== Metabolites in lyophilized feces of dogs treated with enrofloxacin and metronidazole, followed by placebo or synbiotic ==

Dogs were given two antibiotics: enrofloxacin, a fluoroquinolone, and metronidazole, which mainly targets anaerobic bacteria. Each dog then received either a placebo or a synbiotic, a combination of live bacteria and yeast with a prebiotic, for 21 days. Feces were collected at baseline (days 5-7), at days 26-28 and at days 82-84, then freeze-dried and profiled by gas chromatography time-of-flight mass spectrometry. This page pools all dogs, both treatments and all sampling times.

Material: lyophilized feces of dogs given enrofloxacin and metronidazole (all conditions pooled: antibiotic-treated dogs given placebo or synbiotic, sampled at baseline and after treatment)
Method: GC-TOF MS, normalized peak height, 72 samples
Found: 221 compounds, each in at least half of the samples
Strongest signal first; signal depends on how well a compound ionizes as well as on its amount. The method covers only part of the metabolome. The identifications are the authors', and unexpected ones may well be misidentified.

Alanine
5-Aminovaleric acid
Stearic acid
Leucine
Putrescine
Valine
Isoleucine
Tyramine
Glycerol
Deoxycholic acid
Glutamic acid
Proline
Xylose
Pyroglutamic acid
Palmitic acid
Lactic acid
Phenylalanine
Tyrosine
Fucose
Glucose
Uracil
Cholesterol
3-(3-Hydroxyphenyl)propionic acid
2-Aminobutyric acid
3-(4-Hydroxyphenyl)propionic acid
Pinitol
Serine
Galactose
Lysine
Tryptophan
Indole-3-lactic acid
Glycine
alpha-Tocopherol
MG 18:1
Ribose
beta-Sitosterol
Ornithine
Threonine
Ethanolamine
Nicotinic acid
Methionine
4-Hydroxyphenylacetic acid
Isopentadecanoic acid
Thymine
6-Deoxyglucose
Oleic acid
Xanthine
beta-Alanine
3,4-Dihydroxyhydrocinnamic acid
Cholic acid
2-Hydroxyhexanoic acid
Hypoxanthine
Methionine sulfoxide
myo-Inositol
Piperidone
Pentadecanoic acid
Heptadecanoic acid
2,3-Butanediol
Linoleic acid
Ala-Ala
Benzoic acid
2-Hydroxybutyric acid
Aspartic acid
Glycolic acid
Arachidonic acid
trans-4-Hydroxyproline
Indole-3-acetic acid
Glutamine
Gly-Pro
Sucrose
Lithocholic acid
Batyl alcohol
Behenic acid
N-Acetylputrescine
Arachidic acid
3-Phenyllactic acid
Indole-3-propionic acid
Cellobiose
Docosahexaenoic acid
Glyceric acid
Histidine
Erythritol
4-Hydroxybenzoic acid
Lyxose
Phenol
Phenylethylamine
Pantothenic acid
Acetophenone
Norvaline
Creatinine
1,3-Propanediol
3-Aminoisobutyric acid
Myristic acid
Phenylacetic acid
Caprylic acid
3-Hydroxybutyric acid
Phosphate
Thymidine
Sorbitol
Fructose
Taurine
Pseudouridine
Diglycerol
Isoheptadecanoic acid
Uric acid
Phytosphingosine
2-Pyrrolidinone
4-Aminobutyric acid
Daidzein
Cysteine
Sphingosine
Adenine
Lyxitol
1,2-Anhydro-myo-inositol
Homoserine
Ribitol
Maltose
Xylulose
MG 16:0
2-Hydroxyvaleric acid
Chimyl alcohol
1-Deoxyerythritol
Asparagine
Pipecolic acid
N-Acetylmannosamine
4-Hydroxybutyric acid
Gamma-tocopherol
Tocopherol acetate
Hexuronic acid
Glycerol 3-galactoside
2-Deoxyerythritol
p-Coumaric acid
2,4-Diaminobutyric acid
3,6-Anhydrogalactose
Lactulose
2-Deoxytetronic acid
Tyrosol
2-Ketoisocaproic acid
Trehalose
3,6-Anhydroglucose
Galacturonic acid
Pyruvic acid
Parabanic acid
N-Acetylornithine
Shikimic acid
Palmitoleic acid
N-Acetylaspartic acid
UDP-glucuronic acid
Kynurenic acid
Picolinic acid
N-Acetylhexosamine
Nonadecanoic acid
Uridine
Isothreonic acid
7-Methylguanine
Glycerol 3-phosphate
Ribonic acid
4-Hydroxyphenyllactic acid
Glucose 1-phosphate
Aminomalonic acid
Quinic acid
2,5-Dihydroxypyrazine
Vanillic acid
MG 18:0
Hydroquinone
Capric acid
Urocanic acid
Cytosine
Lignoceric acid
Dihydrocholesterol
Catechol
Inosine
Ferulic acid
Oxamic acid
Threonic acid
Cystine
Fumaric acid
delta-Tocopherol
Homocystine
Lanosterol
Deoxyguanosine
Xylitol
Malic acid
Sinapic acid
Galactinol
Hexitol
O-Acetylserine
Caffeic acid
2-Aminoadipic acid
Guanine
Threitol
Glutaric acid
Nicotinamide
4-Pyridoxic acid
2-Hydroxyglutaric acid
Levoglucosan
N-Acetylglycine
Salicylic acid
2-Aminophenol
Adenosine
Pyrogallol
Allantoic acid
N-Acetylglutamic acid
Pentitol
MG 14:0
Gondoic acid
Citric acid
3-Hydroxybenzoic acid
Erythrose
Ketohexose
Orotic acid
Tagatose
Guanosine
5'-Methylthioadenosine
Xanthosine
Inositol 4-phosphate
3-Hydroxy-3-methylglutaric acid
Malonic acid
Resorcinol
Lactamide
Glucaric acid

The most intense signals are free amino acids, led by alanine and the branched-chain amino acids, along with microbial amino acid breakdown products such as 5-aminovaleric acid, putrescine and tyramine. The secondary bile acid deoxycholic acid, made by gut bacteria from cholic acid, gives a stronger signal than cholic acid itself. Because the pool mixes baseline samples with samples taken after antibiotic-induced dysbiosis, it describes an average across very different gut communities. Each dog was sampled at three times, so the 72 samples are repeat measurements from a third as many dogs.